A6QQF5 – Quinone oxidoreductase-like protein 2, Bos taurus

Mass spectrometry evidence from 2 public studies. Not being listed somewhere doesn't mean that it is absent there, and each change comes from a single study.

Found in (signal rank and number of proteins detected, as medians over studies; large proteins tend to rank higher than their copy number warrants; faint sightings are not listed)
  MDBK cells — #1400 of 3100 (1 study)
  MDBK cells (Bos taurus with Caprine alphaherpesvirus 1) — #1400 of 3100 (1 study)
  anterior pituitary — #1600 of 3800 (1 study)